Title: RAVER2 (Ribonucleoprotein PTB-binding 2), Homo sapiens [Q9HCJ3]

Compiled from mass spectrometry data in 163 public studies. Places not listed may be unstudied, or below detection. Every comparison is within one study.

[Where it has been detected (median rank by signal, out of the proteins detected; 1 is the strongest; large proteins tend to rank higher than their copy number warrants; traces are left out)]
- SCaBER cells | no. 480 of 5400 (1 study)
- COR-L24 cells | no. 1500 of 8500 (1 study)
- kidney organoids | no. 1700 of 3500 (1 study)
- K029A cells | no. 2700 of 6600 (1 study)
- KYSE-270 cells | no. 3100 of 8300 (1 study)
- NCI-H929 cells | no. 3300 of 8500 (1 study)
- cultured breast cell line | no. 3200 of 6900 (1 study)
- HL-60 cells | no. 2600 of 4600 (2 studies, 2400 to 2900)
- MKL-1 cells (Homo sapiens with Merkel cell polyomavirus) | no. 2500 of 3900 (1 study)
- LS174T cells | no. 3100 of 6000 (1 study)
- hESC-derived organoids | no. 3400 of 7200 (1 study)
- MUTZ-3 cells | no. 2600 of 4200 (1 study)
- iPSC-derived cardiomyocytes | no. 3900 of 8600 (2 studies, 2500 to 5200)
- urothelial cells | no. 3700 of 7500 (1 study)
- MOLM-13 cells | no. 2600 of 3800 (1 study)
- HEK293T cells | no. 3600 of 7200 (15 studies, middle half 3300 to 4400)
- Merkel cell carcinoma xenograft tumor (Homo sapiens with Mus musculus) | no. 4400 of 11000 (1 study)
- A673 cells | no. 3400 of 6300 (1 study)
- MIA PaCa-2 cells | no. 3500 of 6500 (4 studies, 3300 to 3900)
- mammary xenograft tumor (Homo sapiens with Mus musculus) | no. 3900 of 8100 (1 study)
- colorectal cancer organoids | no. 3500 of 6400 (1 study)
- urothelial cells (Homo sapiens with BK polyomavirus) | no. 3800 of 7500 (1 study)
- LS180 cells | no. 4600 of 11000 (1 study)
- QBI-293 cells | no. 3700 of 7000 (1 study)
- WaGa cells (Homo sapiens with Merkel cell polyomavirus) | no. 2900 of 4200 (1 study)
- SU.86.86 cells | no. 4000 of 7900 (1 study)
- jejunal enterocytes | no. 3500 of 6200 (1 study)
- MDA-MB-468 cells | no. 4700 of 11000 (1 study)
- HEK293 cells | no. 3900 of 7100 (16 studies, middle half 3600 to 4500)
- JJN-3 cells | no. 4300 of 8400 (1 study)
- iPSC-derived cardiac cells | no. 3900 of 6800 (1 study)
- SUM159PT cells | no. 3800 of 6400 (1 study)
- Flp-In T-REx 293 cells | no. 4300 of 8300 (1 study)
- induced pluripotent stem cells | no. 4000 of 7300 (7 studies, 3000 to 5300)
- OPM-2 cells | no. 4300 of 8100 (1 study)
- A549-ACE2 cells (Homo sapiens with Severe acute respiratory syndrome-related coronavirus) | no. 3600 of 5700 (1 study)
- RKO cells | no. 4100 of 7000 (3 studies, 3500 to 4700)
- embryonic stem cells | no. 4300 of 8000 (2 studies, 4300 to 4400)
- HT-29 cells | no. 4200 of 7500 (3 studies, 3100 to 5600)
- cerebral organoids | no. 4100 of 7200 (2 studies, 3700 to 4500)
- HCT116 cells | no. 4200 of 7500 (10 studies, middle half 3900 to 4400)
- Ishikawa cells | no. 4100 of 6800 (1 study)
- HepG2 cells | no. 4100 of 7000 (2 studies, 2600 to 5700)
- colon cancer cells | no. 3900 of 6100 (1 study)
- A549-ACE2 cells (Homo sapiens with Severe acute respiratory syndrome coronavirus 2) | no. 3800 of 5700 (1 study)
- prostate cancer cells | no. 5100 of 9600 (1 study)
- KM12 cells | no. 4300 of 6700 (1 study)
- Flp-In 293 cells | no. 4600 of 7700 (1 study)
- MEG-01 cells | no. 4500 of 7400 (1 study)
- skin tumor | no. 4300 of 6500 (1 study)
- MM.1S cells | no. 4400 of 7000 (3 studies, 3900 to 4600)
- SK-MEL-28 cells | no. 5500 of 11000 (1 study)
- CD34+ hematopoietic stem/progenitor cells | no. 4400 of 7000 (1 study)
- mobilized peripheral blood CD34+ cells | no. 4900 of 8300 (1 study)
- HAP1 cells | no. 5000 of 8500 (2 studies, 4700 to 5200)
- SH-SY5Y cells | no. 5000 of 8700 (5 studies, 3500 to 5600)
- K562 cells | no. 4900 of 8200 (2 studies, 4800 to 4900)
- LPS141 cells | no. 4400 of 6600 (1 study)
- PANC-1 cells | no. 5000 of 8500 (2 studies, 4800 to 5200)
- glioblastoma cells | no. 4600 of 7200 (1 study)
- OV81.2 cells | no. 4600 of 7200 (1 study)
- Mast97 cells | no. 5100 of 8700 (1 study)
- jejunal mucosa | no. 4400 of 6400 (1 study)
- A2780 cells | no. 4800 of 7600 (2 studies, 4400 to 5200)
- SNU-C5 cells (Homo sapiens with Escherichia coli) | no. 5300 of 9100 (1 study)
- KCNR cells | no. 5300 of 8700 (1 study)
- NALM-6 cells | no. 5100 of 8100 (1 study)
- embryoid bodies | no. 5500 of 9500 (1 study)
- foreskin fibroblasts | no. 5400 of 9000 (1 study)
- 22Rv1 cells | no. 4900 of 7300 (1 study)
- 1321N1 cells | no. 5900 of 11000 (1 study)
- SNU-C5 cells | no. 5100 of 8000 (1 study)
- U2OS cells | no. 4900 of 7300 (6 studies, 2900 to 6600)
- SW620 cells | no. 4900 of 7200 (1 study)
- thoracic aorta | no. 4700 of 6800 (1 study)
- colon organoids | no. 5000 of 7500 (1 study)
- MCF7 cells | no. 5000 of 7300 (2 studies, 4500 to 5400)
- leukemic stem/progenitor cells | no. 5300 of 7800 (1 study)
- HEK293 Flp-In cells | no. 5500 of 8400 (1 study)
- SW1463 cells | no. 5600 of 8600 (1 study)
- MAST109 cells | no. 5700 of 8700 (1 study)
- LP-1 cells | no. 5500 of 8100 (1 study)
- Jurkat cells | no. 5400 of 7700 (3 studies, 5300 to 5900)
- T-REx-293 cells | no. 5800 of 8900 (1 study)
- A431 cells | no. 5500 of 7900 (1 study)
- lymphoma cell lines | no. 5900 of 9100 (1 study)
- A375 cells | no. 5800 of 8500 (2 studies, 5300 to 6200)
- glioma stem cells | no. 5800 of 8500 (2 studies, 4700 to 7000)
- PSN1 cells | no. 6000 of 8900 (1 study)
- Huh7 cells | no. 6800 of 11000 (1 study)
- colorectal tumor | no. 6700 of 10000 (1 study)

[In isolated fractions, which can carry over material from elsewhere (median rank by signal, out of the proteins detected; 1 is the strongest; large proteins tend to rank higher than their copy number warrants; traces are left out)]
- HEK293F cells, nucleus | no. 1000 of 5100 (1 study)

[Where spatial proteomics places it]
- nucleus | U2OS cells, NCI-H1568 cells, NCI-H2009 cells

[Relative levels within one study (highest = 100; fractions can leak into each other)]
- HCC1187 cells 100, HCC70 cells 92, HCC1937 cells 60, LCC2 cells 58, down to SK-BR-3 cells 31
- HCC1419 cells 100, CAL-51 cells 81, HCC1143 cells 67, SUM149PT cells 62, down to HCC38 cells 46
- HCC1599 cells 100, MDA-MB-468 cells 80, HCC1937 cells 77, SUM185PE cells 70, down to MDA-MB-453 cells 57
- HPB-ALL cells 100, RCH-ACV cells 98, KARPAS-45 cells 97, 697 cells 96, down to CCRF-SB cells 31
- COR-L24 cells 100, KYSE-270 cells 33, SU.86.86 cells 19
- HEK293T cells 100, HCT116 cells 98, U2OS cells 50, RPE1 cells 37
- fractions of neural stem cells: cytosol 100, whole 85, nucleus 48

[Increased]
- human HCC827 lung adenocarcinoma cells; gefitinib-resistant HCC827/GR vs parental HCC827: quantified only in GR resistant (n=3)
- human HEK293T cells; OX40L overexpression vs wild type: quantified only in OX40L cells (n=4)
- H9 human embryonic stem cells differentiating into induced neurons by NGN2 induction; day 1 vs day 0 of neuronal differentiation: 1.4x (n=2)
- H9 human embryonic stem cells differentiating into induced neurons by NGN2 induction; day 2 vs day 0 of neuronal differentiation: 1.7x (n=2)
- H9 human embryonic stem cells differentiating into induced neurons by NGN2 induction; day 4 vs day 0 of neuronal differentiation: 1.5x (n=2)
- human jejunal enteroids derived from adult stem cells; basal-out suspension culture vs Matrigel culture, both in differentiation medium for 6 days: 4.5x (n=4)
- early-stage non-small cell lung cancer tumours; large cell neuroendocrine carcinoma vs adenocarcinoma: 1.4x (n=10)
- human OCI-Ly8 diffuse large B cell lymphoma cells; EZH2 inhibitor vs DMSO: 1.5x (n=4)
- human PaTu-8902 pancreatic cancer cells; 5 uM brequinar (24 h) vs DMSO: 1.3x (n=3)

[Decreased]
- human 22Rv1 prostate cancer cells vs human RWPE-1 benign prostate epithelial cells; 22Rv1 prostate cancer cells vs benign RWPE-1 cells, both in MEM: 1.6x (n=3)
- 10-week cortical organoids differentiated from human induced pluripotent stem cells vs human induced pluripotent stem cells (UCLiOO017-A-1 line); cortical organoids (IDMA medium) vs undifferentiated iPSCs: quantified only in iPSC (n=3)
- patient-derived GNS166 glioma stem cells cultured as adherent neural stem cell cultures; 5 µM FRB56 vs untreated: 1.8x (n=4)
- human HEK293 cells grown on galactose medium; HA-tagged Orf9b expression vs mock, in wild-type cells: quantified only in WT mock (n=4)
- human HEK293T cells; NDUFB10 knockout vs wild type: 1.9x (n=3)
- human HEK293T cells; MG132 vs DMSO in complete medium: 2.1x (n=4)
- human HEK293T cells; MG132 vs DMSO in cysteine-free medium: 2.4x (n=4)
- human HL-60 acute myeloid leukemia cells; venetoclax-azacitidine resistant subline vs parental: 1.8x (n=4)
- human HT-1080 fibrosarcoma cells; elesclomol with CuCl2 vs vehicle (DMSO): 1.5x (n=3)
- proliferative early-passage human IMR90 lung fibroblasts; serum starvation (0.01% FBS, 1 day) vs complete medium: 1.6x (n=3)
- H9 human embryonic stem cells differentiating into induced neurons by NGN2 induction; day 12 vs day 0 of neuronal differentiation: 1.4x (n=2)
- human iPSC-derived cells carrying doxycycline-inducible NGN2, cultured feeder-free; day 7 of neuronal induction vs undifferentiated iPSCs: quantified only in iPSC (n=3)
- human iPSC-derived cells carrying doxycycline-inducible NGN2, cultured feeder-free; day 14 of neuronal induction vs undifferentiated iPSCs: 3.8x (n=3)
- human iPSC-derived endothelial cells vs human induced pluripotent stem cells; iPSC-derived endothelial cells (day 21) vs undifferentiated iPSCs: 2.4x (n=3)
- human KOLF2.1J iPSCs differentiated into neurons in culture; day 7 of neuronal differentiation vs undifferentiated iPSCs: quantified only in day 0 (n=5)
- human KOLF2.1J iPSCs differentiated into neurons in culture; day 10 of neuronal differentiation vs undifferentiated iPSCs: quantified only in day 0 (n=5)
- human KOLF2.1J iPSCs differentiated into neurons in culture; day 14 of neuronal differentiation vs undifferentiated iPSCs: quantified only in day 0 (n=5)
- human KOLF2.1J iPSCs differentiated into neurons in culture; day 21 of neuronal differentiation vs undifferentiated iPSCs: quantified only in day 0 (n=5)
- human KOLF2.1J iPSCs differentiated into neurons in culture; day 28 of neuronal differentiation vs undifferentiated iPSCs: quantified only in day 0 (n=5)
- human NGN3-inducible iPSC-derived neurons (NGN3m line) differentiated in culture; day 3 vs day 0 of doxycycline-induced NGN3 differentiation: 1.9x (n=3)
- human NGN3-inducible iPSC-derived neurons (NGN3m line) differentiated in culture; day 5 vs day 0 of doxycycline-induced NGN3 differentiation: quantified only in Day 0 (n=3)
- human Ff-I01 iPSCs differentiated into hepatocyte-like cells in 2D culture; day 4 of differentiation vs day 0 iPSCs: 1.7x (n=2)
- human K029A melanoma cells; chronic BRAF-inhibitor resistant vs parental, both DMSO-treated: 1.8x (n=3)
- human LNCaP cells; compound T (48 h) vs DMSO: 1.5x (n=3)
- human NCI-H929 multiple myeloma cells; KANSL2 overexpression vs empty-vector control: 1.3x (n=4)
- pancreatic cells differentiated in vitro from human embryonic stem cell line HUES8; day 59 duct-like organoids vs day 13 pancreatic progenitors: 1.4x (n=3)
- human PC3 prostate cancer cells vs human RWPE-1 benign prostate epithelial cells; PC3 prostate cancer cells vs benign RWPE-1 cells, both in MEM: 1.8x (n=3)
- human PC3 cells; compound T (48 h) vs DMSO: 2x (n=3)
- human PC-3 prostate cancer cells; β-boswellic acid (50 µM, 48 h) vs untreated: 1.5x (n=3)
- in vitro differentiated human SGBS adipocytes; 10 µM TCBPA vs DMSO (4 days): 2.5x (n=4)
- in vitro differentiated human SGBS adipocytes; 10 µM TCBPA vs DMSO (8 days): 2.1x (n=4)
- human SH-SY5Y neuroblastoma cells; differentiation for 10 days vs undifferentiated, wild type: 1.6x (n=3)
- human SK-N-BE2 neuroblastoma cells expressing Cas9; MPP8 knockout vs non-targeting control: quantified only in NTC control (n=3)

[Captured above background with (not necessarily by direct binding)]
- streptavidin pull-downs of biotinylated proteins from human HEK293T cells; C-terminal BirA-PAX3-FOXO1 proximity labelling vs BirA alone: quantified only in C-BirA PAX3-FOXO1 (n=4)
- human 293T cells; organic solvent extraction followed by Ti4+-IMAC capture vs total cell lysate: 13x (n=3)
- BioID streptavidin pull-downs from human HEK293T cells; TRMT112-BirA* pull-down vs BirA* alone: 3x (n=5)
- BioID streptavidin pull-downs from human HEK293T cells; TRMT112-BirA* pull-down vs eGFP-BirA*: 3.6x (n=5)
- anti-FLAG pull-downs from human HEK293T cells; NUDT5-3xFlag pull-down vs untagged control pull-down: 2.9x (n=3, technical repeats)
- neutravidin pull-downs of biotinylated proteins from human NB4 cells expressing BirA ligase; C/EBPα p42-BirA vs BirA alone: 3.6x (n=8)
- streptavidin pull-downs from human U2OS cells expressing myc-BirA* constructs; myc-BirA*-TLE3 proximity labelling vs myc-BirA* alone: quantified only in TLE3 bait (n=2)
- streptavidin pull-downs from human U2OS Flp-In T-REx cells expressing TurboID fusions, induced with tetracycline for 24 h; TurboID-Δ133p53β pull-down vs TurboID alone: quantified only in Δ133p53β (n=3)

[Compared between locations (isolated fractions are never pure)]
- Homo sapiens; foreskin fibroblasts vs H9 embryonic stem cells: 1.5x lower (n=3)
- Homo sapiens HEK293F cells; nuclear fraction vs cytoplasmic fraction: 31x higher (n=4)
- Homo sapiens; HT-29 cells vs iPSCs: 1.3x higher (n=3)
- human neural stem cells; nucleus vs cytosol: 2.1x lower (n=4)

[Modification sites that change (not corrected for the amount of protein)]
- S624 phosphorylation (Q9HCJ3): human HaCaT cells; 10% serum (10 min) vs untreated: 21x higher (n=4)